# Tc00.1047053509069.20 – ATP binding protein-like protein, putative in Trypanosoma cruzi

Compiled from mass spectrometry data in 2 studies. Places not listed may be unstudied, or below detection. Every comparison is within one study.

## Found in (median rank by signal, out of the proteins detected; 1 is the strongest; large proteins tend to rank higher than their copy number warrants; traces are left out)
epimastigotes — no. 1200 of 7500 (1 study)
amastigotes — no. 1600 of 4700 (1 study)
cultured cells — no. 1300 of 1900 (1 study)
trypomastigotes — no. 2200 of 3400 (1 study)